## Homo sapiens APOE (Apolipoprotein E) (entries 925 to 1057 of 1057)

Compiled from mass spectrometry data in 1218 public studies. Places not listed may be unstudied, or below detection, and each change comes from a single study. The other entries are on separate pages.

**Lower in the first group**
HNF4A DNA-binding domain deletion vs wild type, at day 9 — hepatic progenitor cells (day 9 of differentiation) derived from human embryonic stem cells — 3x (n=4)
HNF4A SUMO consensus motif mutant (K365R, D367A) vs wild type, at day 9 — hepatic progenitor cells (day 9 of differentiation) derived from human embryonic stem cells — 2x (n=4)
HNF4A DNA-binding domain deletion vs wild type, at day 16 — immature hepatocytes (day 16 of differentiation) derived from human embryonic stem cells — 6.3x (n=4)
serum-free substitute vs fetal bovine serum at seeding, 1 week culture — 3D spheroids of primary human hepatocytes — 1.6x (n=4)
serum-free substitute vs fetal bovine serum at seeding, 2 weeks culture — 3D spheroids of primary human hepatocytes — 1.9x (n=4)
serum-free substitute vs fetal bovine serum at seeding, 3 weeks culture — 3D spheroids of primary human hepatocytes — 1.6x (n=4)
diclofenac plus interleukin-6 vs interleukin-6 alone — human HepG2 hepatoma cells — 1.5x (n=3)
diclofenac vs DMSO vehicle — human HepG2 hepatoma cells — 1.6x (n=3)
MERS-CoV infection (24 h) vs mock — human Huh7 hepatoma cells — 1.8x (n=3)
5 uM alpha-amanitin (24 h) vs DMSO control — secretome (conditioned medium) of human Huh-7 cells — 2.2x (n=2)
Inflachromene (5 days) vs untreated — proliferative early-passage human IMR90 lung fibroblasts — 2.4x (n=3)
DMAG-17 (3 days) vs untreated — proliferative early-passage human IMR90 lung fibroblasts — 1.5x (n=3)
serum starvation (0.01% FBS, 1 day) vs complete medium — proliferative early-passage human IMR90 lung fibroblasts — 3.3x (n=3)
Ngn2-induced neurons (18 days) vs hiPSCs — human hiPSC-derived Ngn2-induced neurons vs human hiPSCs — 4.8x (n=2)
day 2 vs day 0 of neuronal differentiation — H9 human embryonic stem cells differentiating into induced neurons by NGN2 induction — 1.4x (n=2)
day 4 vs day 0 of neuronal differentiation — H9 human embryonic stem cells differentiating into induced neurons by NGN2 induction — 2.5x (n=2)
day 6 vs day 0 of neuronal differentiation — H9 human embryonic stem cells differentiating into induced neurons by NGN2 induction — 2.9x (n=2)
day 8 vs day 0 of neuronal differentiation — H9 human embryonic stem cells differentiating into induced neurons by NGN2 induction — 5.4x (n=2); this study has 2 more such comparisons
9 days of differentiation vs undifferentiated iPSCs — human iPSC-derived NGN2-induced glial-free excitatory neurons (igNeurons) differentiated from iPSCs — 3.4x (n=3)
day 40 neurons vs undifferentiated iPSCs — human iPSC-derived NGN2-induced glial-free excitatory neurons (igNeurons) differentiated from iPSCs — 12x (n=3)
lesional psoriasis skin vs healthy control skin — laser-microdissected inner epidermis (excluding stratum corneum) of human skin biopsies — 1.8x (n=8)
iPSC-derived endothelial cells (day 21) vs undifferentiated iPSCs — human iPSC-derived endothelial cells vs human induced pluripotent stem cells — 13x (n=3)
passage 0 vs day 17 of differentiation — human induced pluripotent stem cells differentiated into keratinocytes in culture — 2x (n=5)
IFNγ plus LPS (48 h) vs untreated — macrophages differentiated from human induced pluripotent stem cells — 2.1x (n=3)
IFNγ plus LPS vs IL-4 (48 h) — macrophages differentiated from human induced pluripotent stem cells — 1.9x (n=3)
1000 nM PTN vs untreated — human iPSC-derived microglia-like cells — 1.8x (n=4)
day 3 of neuronal differentiation vs undifferentiated iPSCs — human KOLF2.1J iPSCs differentiated into neurons in culture — 5.9x (n=5)
day 7 of neuronal differentiation vs undifferentiated iPSCs — human KOLF2.1J iPSCs differentiated into neurons in culture — 15x (n=5)
day 10 of neuronal differentiation vs undifferentiated iPSCs — human KOLF2.1J iPSCs differentiated into neurons in culture — 29x (n=5)
day 14 of neuronal differentiation vs undifferentiated iPSCs — human KOLF2.1J iPSCs differentiated into neurons in culture — 31x (n=5); this study has 2 more such comparisons
day 3 vs day 0 of doxycycline-induced NGN3 differentiation — human NGN3-inducible iPSC-derived neurons (NGN3m line) differentiated in culture — 1.8x (n=3)
day 5 vs day 0 of doxycycline-induced NGN3 differentiation — human NGN3-inducible iPSC-derived neurons (NGN3m line) differentiated in culture — 1.6x (n=3)
erdafitinib-resistant vs parental — human JMSU1 bladder cancer cells — 1.8x (n=3)
chronic BRAF-inhibitor resistant vs parental, both DMSO-treated — human K029A melanoma cells — 6.9x (n=3)
HSP90beta knockout vs empty vector — human K562 cells — 1.9x (n=5)
day 34 vs day 22 of differentiation — kidney organoids differentiated from human induced pluripotent stem cells — 5.9x (n=3)
severe alcohol-related hepatitis vs healthy liver — RIPA-soluble protein fraction of human liver tissue — 1.6x (n=11)
LNCaP prostate cancer cells vs benign RWPE-1 cells, both in MEM — human LNCaP prostate cancer cells vs human RWPE-1 benign prostate epithelial cells — 2.4x (n=3)
lung adenocarcinoma vs matched adjacent normal lung — surgically resected lung tissue from lung adenocarcinoma patients — 2.1x (n=22)
CL1-5 cell line vs CL1-0 cell line — membrane proteins from human lung adenocarcinoma cell lines — 18x (n=3)
hypoxia (1% O2) vs normoxia — mitochondria isolated from human MCF-7 cells — 2.9x
long-term estrogen-deprived (LTED) vs parental, both serum-starved and unstimulated — human MCF7 breast cancer cells — 4x (n=3)
tamoxifen-resistant (TAMR) vs parental, both serum-starved and unstimulated — human MCF7 breast cancer cells — 2.2x (n=3)
long-term estrogen-deprived (LTED) cells in their own estrogen-free medium vs parental cells in normal medium — human MCF7 breast cancer cells — 3.1x (n=3)
tamoxifen-resistant (TAMR) cells with 4-hydroxytamoxifen vs parental cells in normal medium — human MCF7 breast cancer cells — 2.7x (n=3)
long-term estrogen deprivation vs parental regular medium — human MCF7 breast cancer cells — 4.4x (n=3)
CD44 siRNA knockdown vs control — human MDA-MB-231 breast cancer cells — 1.5x (n=3)
palbociclib (7 days) vs DMSO — serum-free culture medium of human MDA-MB-231 breast cancer cells — 1.5x (n=3)
M1 polarization (LPS + IFN-gamma) vs M2 polarization (IL-4 + IL-13) — in vitro polarized macrophages derived from blood monocytes of healthy donors — 2.1x (n=3)
differentiation time point 10 vs time point 1 — human iPSC-derived patterned motor neurons — 3.5x (n=2)
IFN-γ (48 h) vs no IFN-γ, both with negative control siRNA — human NCI-H1944 lung adenocarcinoma cells — 1.3x (n=3)
neural progenitor cells vs pluripotent stem cells — neural progenitor cells differentiated from human induced pluripotent stem cells vs human induced pluripotent stem cells — 4.3x (n=6)
day 21 neural stem cells vs day 0 iPSCs — 3D neural stem cell spheroids derived from human SBAD2 iPSCs by neural induction vs human SBAD2 induced pluripotent stem cells — 18x (n=5)
HPV8-E7 wild type vs empty vector — culture supernatant of human N/TERT keratinocytes grown on fibronectin — 1.9x (n=6)
5 uM brequinar (24 h) vs DMSO — human PaTu-8902 pancreatic cancer cells — 1.4x (n=3)
PC3 prostate cancer cells vs benign RWPE-1 cells, both in MEM — human PC3 prostate cancer cells vs human RWPE-1 benign prostate epithelial cells — 1.7x (n=3)
compound T (48 h) vs DMSO — human PC3 cells — 1.6x (n=3)
late-stage vs early-stage model — bioprinted 3D vascularized placenta barrier tissue models made from primary human trophoblasts and stroma cells — 2.2x (n=3)
12 h after enzymatic dissociation vs undissociated monolayer — human induced pluripotent stem cell-derived retinal pigment epithelium monolayers — 3.3x (n=3)
48 h after enzymatic dissociation vs undissociated monolayer — human induced pluripotent stem cell-derived retinal pigment epithelium monolayers — 2.7x (n=3)
FT671 vs DMSO, undifferentiated — human SH-SY5Y neuroblastoma cells — 1.5x (n=3)
3% FBS vs 10% FBS, both with retinoic acid for 6 days — human SH-SY5Y neuroblastoma cells — 2.3x (n=3)
psoriatic lesional skin vs healthy skin — skin biopsies of human volunteers and psoriasis patients — 2.9x (n=5)
lesional vs normally looking skin of psoriasis patients — skin biopsies of human volunteers and psoriasis patients — 1.8x (n=5)
synovial sarcoma vs undifferentiated pleomorphic sarcoma — formalin-fixed paraffin-embedded soft tissue sarcoma tumours from patients — 2x (n=8)
periprosthetic joint infection vs non-infectious arthroplasty failure — sonicate fluid from arthroplasty components removed at revision surgery from people — 1.9x (n=24)
4 days vs 0 min of differentiation — human pluripotent stem cells differentiating into cerebral organoids — 2.2x (n=4)
8 days vs 0 min of differentiation — human pluripotent stem cells differentiating into cerebral organoids — 2.4x (n=4)
semantic dementia vs non-demented controls — laser-microdissected grey matter of temporal cortex from human post-mortem brain — 1.6x (n=22)
TNF plus cycloheximide (24 h) vs before treatment — culture supernatant of human THP-1 cells — 5.3x (n=4)
oscillatory shear stress vs static — human umbilical vein endothelial cells (HUVEC) cultured under flow or static conditions — 1.9x (n=4)
recipients 1 year after transplantation vs donors before transplantation — urine of people in living kidney transplantation — 3.2x (n=4)
etoposide-resistant WERI-ETOR vs parental WERI-RB1 — human WERI-RB1 retinoblastoma cells — 2.4x (n=5)

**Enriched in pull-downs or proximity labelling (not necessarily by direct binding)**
streptolysin O pull-down vs GFP pull-down — pooled human plasma affinity-enriched on Strep-Tactin resin with a tagged bait — 4.1x (n=3, technical repeats)
streptolysin O pull-down vs C5a peptidase pull-down — pooled human plasma affinity-enriched on Strep-Tactin resin with a tagged bait — 6.8x (n=3, technical repeats)
streptolysin O pull-down vs GFP pull-down, 10% plasma — pooled human plasma affinity-enriched on Strep-Tactin resin with a tagged bait — 11x (n=3, technical repeats)
streptolysin O pull-down vs GFP pull-down, 50% plasma — pooled human plasma affinity-enriched on Strep-Tactin resin with a tagged bait — 5.4x (n=3, technical repeats); this study has 3 more such comparisons
streptolysin O pull-down vs GFP alone, undiluted plasma — Strep-Tactin pull-downs from pooled human blood plasma — 4.6x (n=3, technical repeats)
streptolysin O pull-down vs GFP alone, plasma diluted to 50% — Strep-Tactin pull-downs from pooled human blood plasma — 4.3x (n=3, technical repeats)
UV photo-crosslinked vs non-crosslinked — human serum proteins bound to AmBisome liposomes — 56x (n=6, technical repeats)
UV photo-crosslinked vs non-crosslinked — human serum proteins bound to EndoTAG-1 liposomes — 4.5x (n=6, technical repeats)
UV photo-crosslinked vs non-crosslinked — human serum proteins bound to Myocet liposomes — 2.1x (n=6, technical repeats)
biotinylated glycoproteins vs non-biotinylated background, parental cells — culture medium of human 293T cells — quantified only in PAR secretome (n=4)
biotinylated glycoproteins vs non-biotinylated background, TECPR2 mutant cells — culture medium of human 293T cells — quantified only in MUT secretome (n=4)
AFG3L2-His pull-down vs cells without His-tagged bait — anti-His pull-downs from human HEK293T Flp-In T-REx cells after DSP cross-linking and digitonin lysis — 2.4x (n=4)
probe-labelled vs no-probe control, in normal tumor-adjacent tissue — normal tumor-adjacent lung tissue of non-small cell lung cancer patients — 3.6x (n=10)
probe-labelled vs no-probe control, in tumor tissue — lung tumor tissue of non-small cell lung cancer patients — 5x (n=10)
Ac4GalNAz-labelled pull-down vs vehicle (DMSO) pull-down — streptavidin pull-downs of newly synthesized extracellular matrix proteins from human NCI-H358 lung carcinoma cell tumoroids — quantified only in tumoroid Ac4GalNAz (n=4)
3D spheres enriched for cancer stem cells vs adherent 2D culture — primary high-grade serous ovarian cancer cells derived from patient ascites and cultured ex vivo — 3.6x (n=10)
surface-biotinylated capture vs control capture, normoxia — streptavidin pull-downs from human U87MG glioma cells — quantified only in Surface normoxia (n=3)
endocytosed biotinylated capture vs control capture, normoxia — streptavidin pull-downs from human U87MG glioma cells — quantified only in Endocytosed normoxia (n=3)
endocytosed biotinylated capture vs control capture, hypoxia — streptavidin pull-downs from human U87MG glioma cells — quantified only in Endocytosed hypoxia (n=3)

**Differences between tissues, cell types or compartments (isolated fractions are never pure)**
late vs early endosomes, infected without amphotericin B — Homo sapiens A549 cells — 1.9x higher (n=3)
adipocyte-fraction EVs vs stromal vascular fraction EVs — Homo sapiens extracellular vesicles — 11x higher (n=11)
EV-rich SEC fraction vs bulk protein SEC fraction — Homo sapiens ascites — 1.7x higher (n=12)
blood outgrowth endothelial cells vs umbilical vein endothelial cells, both untreated — Homo sapiens — 2.3x higher (n=3)
extracellular vesicles vs neat plasma — Homo sapiens blood plasma — 3x lower (n=2, technical repeats)
IgA1 immune complex fraction vs monomeric IgA1 fraction — Homo sapiens blood serum — 9x higher (n=11)
immune-enriched vs tumor-enriched cellular neighborhood — archival FFPE triple-negative breast cancer tissue, laser-microdissected cellular neighborhoods — 3.3x higher (n=4)
artery vs adjacent parenchyma, non-demented control — Homo sapiens — 4.1x higher (n=4)
extracellular vesicles vs input CSF — Homo sapiens cerebrospinal fluid — 2x higher (n=2, technical repeats)
dermal interstitial fluid vs blood plasma — Homo sapiens — 3.7x lower (n=5)
supermeres vs extracellular vesicle pellet, 3D culture — conditioned medium of human DiFi colorectal cancer cells — quantified only in EV pellet 3D (n=3)
fibroblasts vs iPSCs — Homo sapiens — 5.7x lower (n=3)
foreskin fibroblasts vs H9 embryonic stem cells — Homo sapiens — 1.8x lower (n=3)
foreskin fibroblasts vs HS980 embryonic stem cells — Homo sapiens — 1.8x lower (n=3)
tumor cell regions vs cancer-associated fibroblast regions — Homo sapiens — 2.6x lower (n=3)
red HAVOC partition vs bulk section — FFPE IDH-wild-type glioblastoma tissue sections — 1.9x lower (n=3)
yellow vs red HAVOC partition — FFPE IDH-wild-type glioblastoma tissue sections — 1.6x higher (n=3)
immortalized HCMEC/D3 cells vs primary HBMVEC — Homo sapiens — 3x higher (n=3)
hepatic stellate cells vs hepatocytes — Homo sapiens — 10x lower (n=3)
HepG2 cells vs PH5CH hepatocytes — Homo sapiens — 7.8x higher (n=3)
HT-29 cells vs iPSCs — Homo sapiens — 11x lower (n=3)
Huh-7 Lunet hepatoma cells vs HEK293 cells — Homo sapiens — quantified only in Huh-7 Lunet (n=4)
HUVECs vs iPSCs — Homo sapiens — 29x lower (n=3)
hiPS cells vs HEK293 cells, both carrying inducible KRAB-dCas9 — Homo sapiens — 23x higher (n=3)
KURAMOCHI vs OVSAHO cells — Homo sapiens — 1.5x higher (n=6)
KURAMOCHI vs NIHOVCAR3 cells — Homo sapiens — 2x higher (n=6)
CD44-negative GLAST-negative oligodendrocyte-like cells vs CD44-positive GLAST-positive astrocyte-like cells — sorted cells of the IDH1-mutant astrocytoma-derived line LGG275 after growth factor withdrawal — 11x lower (n=3)
liver sinusoidal endothelial cells vs hepatocytes — Homo sapiens — 100x lower (n=3)
blood vessels vs alveoli — laser-microdissected formalin-fixed paraffin-embedded lung sections from people with idiopathic pulmonary fibrosis — 3.9x higher (n=3)
MoVes vs small EVs — extracellular vesicles from human MDA-MB-231 breast cancer cells — 2.7x lower (n=3)
stroma vs tumor epithelium — Homo sapiens — 6.5x higher (n=15)
PC3 vs 22RV1 cells, both vehicle controls in full medium — Homo sapiens — 2x lower (n=2)
large EVs vs small EVs, both from non-demented controls — Homo sapiens prefrontal cortex — 3.7x lower (n=3, technical repeats)
red blood cells vs dermal interstitial fluid — Homo sapiens — 210x lower (n=5)
RKO cells vs iPSCs — Homo sapiens — 14x lower (n=3)
SCC-25 cells vs HSC-6 cells — Homo sapiens — quantified only in SCC-25 (n=3)
skull vs pelvis — Homo sapiens — 2.9x higher (n=15)
skull vs vertebra — Homo sapiens — 1.7x higher (n=15)
subacromial bursa vs supraspinatus tendon — Homo sapiens — 4x lower (n=7)
visceral vs subcutaneous adipose tissue — Homo sapiens — 1.9x lower (n=32)
whole adipose tissue vs stromal vascular fraction — Homo sapiens — 1.5x higher (n=7)